## Paraoxonase (pon1), Danio rerio

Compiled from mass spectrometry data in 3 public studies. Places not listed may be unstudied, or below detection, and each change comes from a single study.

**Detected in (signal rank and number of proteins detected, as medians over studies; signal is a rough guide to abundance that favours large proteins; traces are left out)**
gastrointestinal tract | #810 of 1700 (1 study)
liver | #1400 of 5200 (1 study)
larval trunk | #4100 of 6800 (1 study)